## oatA (O-acetyltransferase OatA), Staphylococcus aureus

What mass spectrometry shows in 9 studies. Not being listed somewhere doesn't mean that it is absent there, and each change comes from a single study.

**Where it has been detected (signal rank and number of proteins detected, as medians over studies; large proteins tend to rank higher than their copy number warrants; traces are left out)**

cultured cells | rank 720 of 1500 (8 studies, middle half 550 to 780)

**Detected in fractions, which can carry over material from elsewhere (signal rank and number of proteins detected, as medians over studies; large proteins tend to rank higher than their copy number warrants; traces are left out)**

cultured cells, culture medium | rank 210 of 800 (1 study)

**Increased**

stp deletion vs wild type [Staphylococcus aureus cultures exposed to acidic DMEM]: 1.7x (n=4)
monensin-resistant mutant 3 vs susceptible parent strain [Staphylococcus aureus USA300 JE2 strains grown in Mueller-Hinton broth]: 1.4x (n=2)